**yfhC, Putative NAD(P)H nitroreductase YfhC in Bacillus subtilis**

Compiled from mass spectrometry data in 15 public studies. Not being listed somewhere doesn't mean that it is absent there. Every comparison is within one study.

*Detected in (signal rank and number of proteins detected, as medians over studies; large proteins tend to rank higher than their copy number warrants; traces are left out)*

pellicle biofilm | #320 of 2500 (1 study)
cultured cells | #350 of 1600 (9 studies, middle half 330 to 530)
spores and germinating cells | #480 of 1500 (1 study)
spores | #540 of 1500 (2 studies, 500 to 570)

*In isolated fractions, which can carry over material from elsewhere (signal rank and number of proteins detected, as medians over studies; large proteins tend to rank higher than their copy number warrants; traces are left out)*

cultured cells, cytosol | #250 of 930 (2 studies, 220 to 280)

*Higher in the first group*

pellicle biofilm of Bacillus subtilis NCIB 3610; 20 h vs 8 h of biofilm growth: 3.1-fold (n=3)
pellicle biofilm of Bacillus subtilis NCIB 3610; 32 h vs 8 h of biofilm growth: 2.3-fold (n=3)

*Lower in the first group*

Bacillus subtilis PY79 cells with clean deletion of rsbRA-rsbS and all other stressosome components; 3% ethanol (60 min) vs untreated, in stressosome deletion strain: 1.5-fold (n=3)
Bacillus subtilis 168 cells grown in LB; ymcA deletion vs wild type, late exponential phase: 1.8-fold (n=4)